**RAPGEFL1, Rap guanine nucleotide exchange factor-like 1, Homo sapiens**

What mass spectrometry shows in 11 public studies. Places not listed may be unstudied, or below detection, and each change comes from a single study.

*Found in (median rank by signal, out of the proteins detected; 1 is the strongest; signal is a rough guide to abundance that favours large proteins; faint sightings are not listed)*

• skin organoid epidermis | no. 4000 of 7100 (1 study)
• organotypic epidermis | no. 4300 of 6700 (1 study)
• HaCaT cells (Homo sapiens with Human alphaherpesvirus 1) | no. 4300 of 6600 (1 study)
• MCF7 cells | no. 4700 of 7800 (1 study)
• enteroids | no. 4400 of 6300 (1 study)
• HaCaT cells | no. 5500 of 8100 (2 studies, 4300 to 6700)

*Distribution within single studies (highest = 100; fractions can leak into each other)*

• T47D cells 100, MCF7 cells 51, HCC38 cells 32, CAL-51 cells 32, down to HCC1143 cells 27

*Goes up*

• squamous cell carcinoma vs adenocarcinoma [early-stage non-small cell lung cancer tumours]: 2.3× (n=32)
• hypoxia vs normoxia, both at pH 6.4 [human SW1222 colorectal cancer cells]: 2.3× (n=3)
• acidic pH 6.4 vs pH 7.4, both in hypoxia [human SW1222 colorectal cancer cells]: 2.2× (n=3)

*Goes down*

• long-term estrogen-deprived (LTED) vs parental, both serum-starved and unstimulated [human MCF7 breast cancer cells]: quantified only in parental 0 min (n=3)
• tamoxifen-resistant (TAMR) vs parental, both serum-starved and unstimulated [human MCF7 breast cancer cells]: quantified only in parental 0 min (n=3)
• long-term estrogen-deprived (LTED) cells in their own estrogen-free medium vs parental cells in normal medium [human MCF7 breast cancer cells]: quantified only in parental (n=3)
• tamoxifen-resistant (TAMR) cells with 4-hydroxytamoxifen vs parental cells in normal medium [human MCF7 breast cancer cells]: 18× (n=3)
• long-term estrogen deprivation vs parental regular medium [human MCF7 breast cancer cells]: 11× (n=3)

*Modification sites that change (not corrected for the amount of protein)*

• S313 phosphorylation (Q9UHV5): long-term estrogen-deprived (LTED) vs parental, both serum-starved and unstimulated [human MCF7 breast cancer cells]: 12× lower (n=3)